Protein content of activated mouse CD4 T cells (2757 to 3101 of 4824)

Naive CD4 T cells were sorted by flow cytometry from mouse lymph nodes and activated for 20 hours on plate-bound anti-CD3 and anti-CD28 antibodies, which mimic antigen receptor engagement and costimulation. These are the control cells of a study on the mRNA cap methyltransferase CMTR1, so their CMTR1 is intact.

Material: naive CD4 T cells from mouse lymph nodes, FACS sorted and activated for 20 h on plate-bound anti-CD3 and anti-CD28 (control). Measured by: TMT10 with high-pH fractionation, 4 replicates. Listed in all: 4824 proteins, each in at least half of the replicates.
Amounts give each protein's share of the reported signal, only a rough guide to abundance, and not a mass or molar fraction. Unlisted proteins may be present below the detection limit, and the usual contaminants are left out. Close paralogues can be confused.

Kdm5b (Lysine-specific demethylase 5B): 89 ppm; Bid (BH3-interacting domain death agonist): 89 ppm; Ppm1f (Protein phosphatase 1F): 89 ppm; Cops7a (COP9 signalosome complex subunit 7a): 89 ppm; Psmg1 (Proteasome assembly chaperone 1): 89 ppm; Atg101 (Autophagy-related protein 101): 88 ppm; Arl8b (ADP-ribosylation factor-like protein 8B): 88 ppm; Rabep1 (Rab GTPase-binding effector protein 1): 88 ppm; Sod1 (Superoxide dismutase [Cu-Zn]): 88 ppm; Ing5 (Inhibitor of growth protein 5): 88 ppm; Cdk9 (Cyclin-dependent kinase 9): 88 ppm; Creb1 (Cyclic AMP-responsive element-binding protein 1): 88 ppm; Plcl2 (Inactive phospholipase C-like protein 2): 88 ppm; Lrrfip2 (Leucine-rich repeat flightless-interacting protein 2): 88 ppm; Faf1 (FAS-associated factor 1): 88 ppm; Dlgap4 (Disks large-associated protein 4): 88 ppm; Bhmt (Betaine--homocysteine S-methyltransferase 1): 88 ppm; Rad17 (Cell cycle checkpoint protein RAD17): 88 ppm; Cnot10 (CCR4-NOT transcription complex subunit 10): 88 ppm; Prmt6 (Protein arginine N-methyltransferase 6): 88 ppm; Hectd3 (E3 ubiquitin-protein ligase HECTD3): 88 ppm; Tbck (TBC domain-containing protein kinase-like protein): 88 ppm; Dnttip1 (Deoxynucleotidyltransferase terminal-interacting protein 1): 88 ppm; Abcb8 (Mitochondrial potassium channel ATP-binding subunit): 88 ppm; Nmi (N-myc-interactor): 88 ppm; Gba2 (Non-lysosomal glucosylceramidase): 88 ppm.
Daxx (Death domain-associated protein 6): 88 ppm; Rab43 (Ras-related protein Rab-43): 87 ppm; Neil1 (Endonuclease 8-like 1): 87 ppm; Il2ra (Interleukin-2 receptor subunit alpha): 87 ppm; Rmdn3 (Regulator of microtubule dynamics protein 3): 87 ppm; Crat (Carnitine O-acetyltransferase): 87 ppm; Pcnp (PEST proteolytic signal-containing nuclear protein): 87 ppm; Ncapd3 (Condensin-2 complex subunit D3): 87 ppm; Nol12 (Nucleolar protein 12): 87 ppm; Urgcp (Up-regulator of cell proliferation): 87 ppm; Vamp8 (Vesicle-associated membrane protein 8): 87 ppm; Atg2b (Autophagy-related protein 2 homolog B): 87 ppm; Myd88 (Myeloid differentiation primary response protein MyD88): 87 ppm; Aven (Cell death regulator Aven): 87 ppm; Xiap (E3 ubiquitin-protein ligase XIAP): 87 ppm; Ap3s1 (AP-3 complex subunit sigma-1): 87 ppm; Map3k3 (Mitogen-activated protein kinase kinase kinase 3): 87 ppm; Golph3 (Golgi phosphoprotein 3): 87 ppm; Ndufb7 (NADH dehydrogenase [ubiquinone] 1 beta subcomplex subunit 7): 87 ppm; Wdr55 (WD repeat-containing protein 55): 87 ppm; Zfpm1 (Zinc finger protein ZFPM1): 87 ppm; Atad1 (Outer mitochondrial transmembrane helix translocase): 86 ppm; Nbn (Nibrin): 86 ppm; Mrpl9 (Large ribosomal subunit protein bL9m): 86 ppm; Ptgr2 (Prostaglandin reductase 2): 86 ppm; Ndufb11 (NADH dehydrogenase [ubiquinone] 1 beta subcomplex subunit 11, mitochondrial): 86 ppm.
Glrx3 (Glutaredoxin-3): 86 ppm; Spata13 (Spermatogenesis-associated protein 13): 86 ppm; Emc4 (ER membrane protein complex subunit 4): 86 ppm; Golga4 (Golgin subfamily A member 4): 86 ppm; Kif20a (Kinesin-like protein KIF20A): 86 ppm; Itgb1 (Integrin beta-1): 86 ppm; Fam98a (Protein FAM98A): 86 ppm; Hdac10 (Polyamine deacetylase HDAC10): 86 ppm; Pura (Transcriptional activator protein Pur-alpha): 86 ppm; Ddb2 (DNA damage-binding protein 2): 86 ppm; Stk17b (Serine/threonine-protein kinase 17B): 86 ppm; Jmjd6 (Bifunctional arginine demethylase and lysyl-hydroxylase JMJD6): 86 ppm; Mrps11 (Small ribosomal subunit protein uS11m): 86 ppm; Tubgcp2 (Gamma-tubulin complex component 2): 86 ppm; Hivep2 (Transcription factor HIVEP2): 86 ppm; Chm (Rab proteins geranylgeranyltransferase component A 1): 86 ppm; Washc2 (WASH complex subunit 2): 86 ppm; Triobp (TRIO and F-actin-binding protein): 86 ppm; Cnot9 (CCR4-NOT transcription complex subunit 9): 86 ppm; Fam193a (Protein FAM193A): 86 ppm; Strap (Serine-threonine kinase receptor-associated protein): 86 ppm; Ppm1h (Protein phosphatase 1H): 86 ppm; Arhgap18 (Rho GTPase-activating protein 18): 86 ppm; Mtrr (Methionine synthase reductase): 86 ppm; Usp37 (Ubiquitin carboxyl-terminal hydrolase 37): 86 ppm; Ing3 (Inhibitor of growth protein 3): 86 ppm.
Pgm2l1 (Glucose 1,6-bisphosphate synthase): 86 ppm; Cyb5a (Cytochrome b5): 86 ppm; Ints5 (Integrator complex subunit 5): 86 ppm; Polr1g (DNA-directed RNA polymerase I subunit RPA34): 85 ppm; Psmd14 (26S proteasome non-ATPase regulatory subunit 14): 85 ppm; Txndc5 (Thioredoxin domain-containing protein 5): 85 ppm; Vps4a (Vacuolar protein sorting-associated protein 4A): 85 ppm; Donson (Protein downstream neighbor of Son): 85 ppm; Cops8 (COP9 signalosome complex subunit 8): 85 ppm; Prdx3 (Thioredoxin-dependent peroxide reductase, mitochondrial): 85 ppm; Cog7 (Conserved oligomeric Golgi complex subunit 7): 85 ppm; Chmp2a (Charged multivesicular body protein 2a): 85 ppm; Akt1 (RAC-alpha serine/threonine-protein kinase): 85 ppm; Msl1 (Male-specific lethal 1 homolog): 85 ppm; Vps53 (Vacuolar protein sorting-associated protein 53 homolog): 85 ppm; Tmem33 (Transmembrane protein 33): 85 ppm; Aldh1b1 (Aldehyde dehydrogenase X, mitochondrial): 85 ppm; Cep120 (Centrosomal protein of 120 kDa): 85 ppm; Nt5c3a (Cytosolic 5'-nucleotidase 3A): 85 ppm; Dhdds (Dehydrodolichyl diphosphate synthase complex subunit Dhdds): 85 ppm; Actc1/Actg2/Acta1/… (Actin, alpha cardiac muscle 1): 85 ppm; Orc4 (Origin recognition complex subunit 4): 85 ppm; Atg16l1 (Autophagy-related protein 16-1): 85 ppm; Zgpat (Zinc finger CCCH-type with G patch domain-containing protein): 85 ppm; Wdfy1 (WD repeat and FYVE domain-containing protein 1): 85 ppm; Dhrs7b (Dehydrogenase/reductase SDR family member 7B): 85 ppm.
Gpaa1 (GPI-anchor transamidase component GPAA1): 85 ppm; Tsr3 (18S rRNA aminocarboxypropyltransferase): 85 ppm; Thap12 (52 kDa repressor of the inhibitor of the protein kinase): 84 ppm; Zbtb14 (Zinc finger and BTB domain-containing protein 14): 84 ppm; Emc6 (ER membrane protein complex subunit 6): 84 ppm; Sec24a (Protein transport protein Sec24A): 84 ppm; Ccny (Cyclin-Y): 84 ppm; Cstf2t (Cleavage stimulation factor subunit 2 tau variant): 84 ppm; Bsg (Basigin): 84 ppm; Rpl28 (Large ribosomal subunit protein eL28): 84 ppm; Smap1 (Stromal membrane-associated protein 1): 84 ppm; Yy1 (Transcriptional repressor protein YY1): 84 ppm; Zfhx4/Zfhx3 (Zinc finger homeobox protein 4): 84 ppm; Cryzl1 (Quinone oxidoreductase-like protein 1): 84 ppm; Chchd3 (MICOS complex subunit Mic19): 84 ppm; Ccnt1 (Cyclin-T1): 84 ppm; Smn1 (Survival motor neuron protein): 84 ppm; Fnbp1 (Formin-binding protein 1): 84 ppm; Faim (Fas apoptotic inhibitory molecule 1): 84 ppm; Tbc1d25 (TBC1 domain family member 25): 84 ppm; Arap1 (Arf-GAP with Rho-GAP domain, ANK repeat and PH domain-containing protein 1): 84 ppm; Psmb2 (Proteasome subunit beta type-2): 84 ppm; Zdhhc13 (Palmitoyltransferase ZDHHC13): 84 ppm; Rps6ka1/Rps6ka2 (Ribosomal protein S6 kinase alpha-1): 83 ppm; Sugp1 (SURP and G-patch domain-containing protein 1): 83 ppm; Nat2 (Arylamine N-acetyltransferase 2): 83 ppm.
Kdm4a (Lysine-specific demethylase 4A): 83 ppm; Wdr45 (WD repeat domain phosphoinositide-interacting protein 4): 83 ppm; Mcat (Malonyl-CoA-acyl carrier protein transacylase, mitochondrial): 83 ppm; Gimap3 (GTPase IMAP family member 3): 83 ppm; Ccdc137 (Coiled-coil domain-containing protein 137): 83 ppm; Sh3glb1 (Endophilin-B1): 83 ppm; Limd1 (LIM domain-containing protein 1): 83 ppm; Vps13a (Intermembrane lipid transfer protein VPS13A): 83 ppm; H2-Q8 (H-2 class I histocompatibility antigen, Q8 alpha chain): 83 ppm; Comp (Cartilage oligomeric matrix protein): 83 ppm; Scamp2 (Secretory carrier-associated membrane protein 2): 83 ppm; Acadsb (Short/branched chain specific acyl-CoA dehydrogenase, mitochondrial): 83 ppm; Rab35 (Ras-related protein Rab-35): 83 ppm; Ypel5 (Protein yippee-like 5): 83 ppm; Traf7 (E3 ubiquitin-protein ligase TRAF7): 83 ppm; Dna2 (DNA replication ATP-dependent helicase/nuclease DNA2): 83 ppm; Uap1l1 (UDP-N-acetylhexosamine pyrophosphorylase-like protein 1): 83 ppm; Ciao1 (Probable cytosolic iron-sulfur protein assembly protein CIAO1): 83 ppm; Sh3bp2 (SH3 domain-binding protein 2): 83 ppm; Arfgap1 (ADP-ribosylation factor GTPase-activating protein 1): 82 ppm; Sphk2 (Sphingosine kinase 2): 82 ppm; Egln1 (Egl nine homolog 1): 82 ppm; Sptlc2 (Serine palmitoyltransferase 2): 82 ppm; Ctdspl2 (CTD small phosphatase-like protein 2): 82 ppm; Ppp4r2 (Serine/threonine-protein phosphatase 4 regulatory subunit 2): 82 ppm; Slain2 (SLAIN motif-containing protein 2): 82 ppm.
Tbc1d2b (TBC1 domain family member 2B): 82 ppm; Rabac1 (Prenylated Rab acceptor protein 1): 82 ppm; Tyk2 (Non-receptor tyrosine-protein kinase TYK2): 82 ppm; Adgre5 (Adhesion G protein-coupled receptor E5): 82 ppm; Ranbp10 (Ran-binding protein 10): 82 ppm; Spryd4 (SPRY domain-containing protein 4): 82 ppm; Nup35 (Nucleoporin NUP35): 82 ppm; Zfp292 (Zinc finger protein 292): 82 ppm; Trex1 (Three-prime repair exonuclease 1): 82 ppm; Gbp2 (Guanylate-binding protein 2): 82 ppm; Xrcc6 (X-ray repair cross-complementing protein 6): 82 ppm; Pih1d1 (PIH1 domain-containing protein 1): 82 ppm; Klhl25 (Kelch-like protein 25): 82 ppm; Fiz1 (Flt3-interacting zinc finger protein 1): 82 ppm; Cnnm3 (Metal transporter CNNM3): 82 ppm; Shkbp1 (SH3KBP1-binding protein 1): 82 ppm; Cmah (Cytidine monophosphate-N-acetylneuraminic acid hydroxylase): 82 ppm; Zng1 (Zinc-regulated GTPase metalloprotein activator 1): 82 ppm; Usp48 (Ubiquitin carboxyl-terminal hydrolase 48): 82 ppm; Trappc4 (Trafficking protein particle complex subunit 4): 81 ppm; Adi1 (Acireductone dioxygenase): 81 ppm; Ctbp1 (C-terminal-binding protein 1): 81 ppm; Use1 (Vesicle transport protein USE1): 81 ppm; Ciao3 (Cytosolic iron-sulfur assembly component 3): 81 ppm; Clcc1 (Chloride channel CLIC-like protein 1): 81 ppm; Zc3h4 (Zinc finger CCCH domain-containing protein 4): 81 ppm.
Cep250 (Centrosome-associated protein CEP250): 81 ppm; Arl2 (ADP-ribosylation factor-like protein 2): 81 ppm; Stau1 (Double-stranded RNA-binding protein Staufen homolog 1): 81 ppm; Tent2 (Poly(A) RNA polymerase GLD2): 81 ppm; Cdc6 (Cell division control protein 6 homolog): 81 ppm; Snx15 (Sorting nexin-15): 81 ppm; Stambpl1 (AMSH-like protease): 81 ppm; Gcc2 (GRIP and coiled-coil domain-containing protein 2): 81 ppm; Lsm14b (Protein LSM14 homolog B): 81 ppm; Rdh14 (Retinol dehydrogenase 14): 81 ppm; Pip4k2c (Phosphatidylinositol 5-phosphate 4-kinase type-2 gamma): 81 ppm; LRWD1 (Leucine-rich repeat and WD repeat-containing protein 1): 81 ppm; Bag2 (BAG family molecular chaperone regulator 2): 81 ppm; Nsa2 (Ribosome biogenesis protein NSA2 homolog): 81 ppm; Card19 (Caspase recruitment domain-containing protein 19): 80 ppm; Stx4 (Syntaxin-4): 80 ppm; Ddrgk1 (DDRGK domain-containing protein 1): 80 ppm; Pdk3 ([Pyruvate dehydrogenase (acetyl-transferring)] kinase isozyme 3, mitochondrial): 80 ppm; Arnt (Aryl hydrocarbon receptor nuclear translocator): 80 ppm; Ldlrap1 (Low density lipoprotein receptor adapter protein 1): 80 ppm; Rpp38 (Ribonuclease P protein subunit p38): 80 ppm; Ovca2 (Esterase OVCA2): 80 ppm; Pcm1 (Pericentriolar material 1 protein): 80 ppm; Heatr6 (HEAT repeat-containing protein 6): 80 ppm; Slc30a7 (Zinc transporter 7): 80 ppm; Nin (Ninein): 80 ppm.
Eefsec (Selenocysteine-specific elongation factor): 80 ppm; Slc27a4 (Long-chain fatty acid transport protein 4): 80 ppm; Rasal1 (RasGAP-activating-like protein 1): 80 ppm; Med23 (Mediator of RNA polymerase II transcription subunit 23): 80 ppm; Alg11 (GDP-Man:Man(3)GlcNAc(2)-PP-Dol alpha-1,2-mannosyltransferase): 80 ppm; Pcyt1a (Choline-phosphate cytidylyltransferase A): 80 ppm; Stat5b (Signal transducer and activator of transcription 5B): 80 ppm; N4bp2l2 (NEDD4-binding protein 2-like 2): 80 ppm; Xpc (DNA repair protein complementing XP-C cells homolog): 80 ppm; Wdr91 (WD repeat-containing protein 91): 79 ppm; Rad51 (DNA repair protein RAD51 homolog 1): 79 ppm; Lrch4 (Leucine-rich repeat and calponin homology domain-containing protein 4): 79 ppm; Rab11fip1 (Rab11 family-interacting protein 1): 79 ppm; Tmem9b (Transmembrane protein 9B): 79 ppm; Tmem165 (Putative divalent cation/proton antiporter TMEM165): 79 ppm; Dennd4c (DENN domain-containing protein 4C): 79 ppm; Gclc (Glutamate--cysteine ligase catalytic subunit): 79 ppm; Otud7b (OTU domain-containing protein 7B): 79 ppm; Cd2bp2 (CD2 antigen cytoplasmic tail-binding protein 2): 79 ppm; Cd2ap (CD2-associated protein): 79 ppm; Etfa (Electron transfer flavoprotein subunit alpha, mitochondrial): 79 ppm; Chek1 (Serine/threonine-protein kinase Chk1): 79 ppm; Anapc7 (Anaphase-promoting complex subunit 7): 79 ppm; Nlrx1 (NLR family member X1): 79 ppm; Sema4d (Semaphorin-4D): 79 ppm; Elob (Elongin-B): 79 ppm.
Senp6 (Sentrin-specific protease 6): 79 ppm; Rmnd5a (E3 ubiquitin-protein ligase RMND5A): 79 ppm; Tbc1d10a (TBC1 domain family member 10A): 79 ppm; Sgpp1 (Sphingosine-1-phosphate phosphatase 1): 79 ppm; Polr1d (DNA-directed RNA polymerases I and III subunit RPAC2): 79 ppm; Mapre1 (Microtubule-associated protein RP/EB family member 1): 79 ppm; Bag5 (BAG family molecular chaperone regulator 5): 79 ppm; Zfp36l1 (mRNA decay activator protein ZFP36L1): 79 ppm; Vti1a (Vesicle transport through interaction with t-SNAREs homolog 1A): 79 ppm; Rab10 (Ras-related protein Rab-10): 78 ppm; Irf2bp2 (Interferon regulatory factor 2-binding protein 2): 78 ppm; Gnpat (Dihydroxyacetone phosphate acyltransferase): 78 ppm; Nhp2 (H/ACA ribonucleoprotein complex subunit 2): 78 ppm; Padi2 (Protein-arginine deiminase type-2): 78 ppm; Szt2 (KICSTOR complex protein SZT2): 78 ppm; Unk (RING finger protein unkempt homolog): 78 ppm; Vapa (Vesicle-associated membrane protein-associated protein A): 78 ppm; Kdm5a (Lysine-specific demethylase 5A): 78 ppm; Sfswap (Splicing factor, suppressor of white-apricot homolog): 78 ppm; Dffa (DNA fragmentation factor subunit alpha): 78 ppm; Kpna3 (Importin subunit alpha-4): 78 ppm; Stx18 (Syntaxin-18): 78 ppm; Stk16 (Serine/threonine-protein kinase 16): 78 ppm; P01852 (T-cell receptor beta-1 chain C region): 78 ppm; Cnpy4 (Protein canopy homolog 4): 77 ppm; Ano6 (Anoctamin-6): 77 ppm.
Gipc1 (PDZ domain-containing protein GIPC1): 77 ppm; Tango6 (Transport and Golgi organization protein 6 homolog): 77 ppm; L3mbtl3 (Lethal(3)malignant brain tumor-like protein 3): 77 ppm; Vti1b (Vesicle transport through interaction with t-SNAREs homolog 1B): 77 ppm; Nxn (Nucleoredoxin): 77 ppm; Suz12 (Polycomb protein Suz12): 77 ppm; Nfyc (Nuclear transcription factor Y subunit gamma): 77 ppm; Wdr59 (GATOR2 complex protein WDR59): 77 ppm; Pbdc1 (Protein PBDC1): 77 ppm; Rpl9 (Large ribosomal subunit protein uL6): 77 ppm; Clpx (ATP-dependent clpX-like chaperone, mitochondrial): 77 ppm; Ccdc51 (Mitochondrial potassium channel): 77 ppm; Prim1 (DNA primase small subunit): 77 ppm; Trim30a (Tripartite motif-containing protein 30A): 77 ppm; Pole2 (DNA polymerase epsilon subunit 2): 77 ppm; Jakmip1 (Janus kinase and microtubule-interacting protein 1): 77 ppm; Pot1 (Protection of telomeres protein 1): 77 ppm; Colgalt1 (Procollagen galactosyltransferase 1): 77 ppm; Alg1 (Chitobiosyldiphosphodolichol beta-mannosyltransferase): 76 ppm; Acp6 (Lysophosphatidic acid phosphatase type 6): 76 ppm; Abhd11 (sn-1-specific diacylglycerol lipase ABHD11): 76 ppm; Mrpl22 (Large ribosomal subunit protein uL22m): 76 ppm; Hspa13 (Heat shock 70 kDa protein 13): 76 ppm; Ago1 (Protein argonaute-1): 76 ppm; Kif21b (Kinesin-like protein KIF21B): 76 ppm; Carnmt1 (Carnosine N-methyltransferase): 76 ppm.
Vcl (Vinculin): 76 ppm; Chmp7 (Charged multivesicular body protein 7): 76 ppm; Eif2a (Eukaryotic translation initiation factor 2A): 76 ppm; Trmt10c (tRNA methyltransferase 10 homolog C): 76 ppm; Ppp1r10 (Serine/threonine-protein phosphatase 1 regulatory subunit 10): 76 ppm; Pggt1b (Geranylgeranyl transferase type-1 subunit beta): 75 ppm; Ndufaf3 (NADH dehydrogenase [ubiquinone] 1 alpha subcomplex assembly factor 3): 75 ppm; Ndc1 (Nucleoporin NDC1): 75 ppm; Suox (Sulfite oxidase, mitochondrial): 75 ppm; Tmco6 (Transmembrane and coiled-coil domain-containing protein 6): 75 ppm; Naa20 (N-alpha-acetyltransferase 20): 75 ppm; Chmp6 (Charged multivesicular body protein 6): 75 ppm; Chp1 (Calcineurin B homologous protein 1): 75 ppm; Galk2 (N-acetylgalactosamine kinase): 75 ppm; Pcmt1 (Protein-L-isoaspartate(D-aspartate) O-methyltransferase): 75 ppm; Get3 (ATPase GET3): 75 ppm; Hdac3 (Histone deacetylase 3): 75 ppm; Ankrd27 (Ankyrin repeat domain-containing protein 27): 75 ppm; Gmpr2 (GMP reductase 2): 75 ppm; Ubr1 (E3 ubiquitin-protein ligase UBR1): 75 ppm; Pdpr (Pyruvate dehydrogenase phosphatase regulatory subunit, mitochondrial): 74 ppm; Mfn1 (Mitofusin-1): 74 ppm; Timmdc1 (Complex I assembly factor TIMMDC1, mitochondrial): 74 ppm; Znf771 (Zinc finger protein 771): 74 ppm; Pold3 (DNA polymerase delta subunit 3): 74 ppm; Znf207 (BUB3-interacting and GLEBS motif-containing protein ZNF207): 74 ppm.
Pom121 (Nuclear envelope pore membrane protein POM 121): 74 ppm; Edf1 (Endothelial differentiation-related factor 1): 74 ppm; Tfeb (Transcription factor EB): 74 ppm; Crebbp (Histone lysine acetyltransferase CREBBP): 74 ppm; Taok1 (Serine/threonine-protein kinase TAO1): 74 ppm; Itprip (Inositol 1,4,5-trisphosphate receptor-interacting protein): 74 ppm; Eif2b2 (Translation initiation factor eIF2B subunit beta): 74 ppm; Utp23 (rRNA-processing protein UTP23 homolog): 74 ppm; Dnajc1 (DnaJ homolog subfamily C member 1): 74 ppm; Actr8 (Actin-related protein 8): 74 ppm; Atp2c1 (Calcium-transporting ATPase type 2C member 1): 74 ppm; Mettl1 (tRNA (guanine-N(7)-)-methyltransferase): 74 ppm; Ncoa3 (Nuclear receptor coactivator 3): 74 ppm; Timm23 (Mitochondrial import inner membrane translocase subunit Tim23): 74 ppm; Macrod1 (ADP-ribose glycohydrolase MACROD1): 74 ppm; Kansl3 (KAT8 regulatory NSL complex subunit 3): 74 ppm; Mcu (Calcium uniporter protein, mitochondrial): 74 ppm; Lsm4 (U6 snRNA-associated Sm-like protein LSm4): 74 ppm; Tp53 (Cellular tumor antigen p53): 74 ppm; Thumpd3 (tRNA (guanine(6)-N(2))-methyltransferase THUMP3): 74 ppm; Abcd1 (ATP-binding cassette sub-family D member 1): 74 ppm; Mtmr6 (Phosphatidylinositol-3,5-bisphosphate 3-phosphatase MTMR6): 74 ppm; Q8K039 (Uncharacterized protein KIAA1143 homolog): 74 ppm; Lat (Linker for activation of T-cells family member 1): 74 ppm; Znf592 (Zinc finger protein 592): 73 ppm; Mafk/Mafg (Transcription factor MafK): 73 ppm.
Czib (CXXC motif containing zinc binding protein): 73 ppm; Trim24 (Transcription intermediary factor 1-alpha): 73 ppm; Smg7 (Nonsense-mediated mRNA decay factor SMG7): 73 ppm; Kbtbd8 (Kelch repeat and BTB domain-containing protein 8): 73 ppm; Traf2 (TNF receptor-associated factor 2): 73 ppm; Mob4 (MOB-like protein phocein): 73 ppm; Mettl2 (tRNA N(3)-cytidine methyltransferase METTL2): 73 ppm.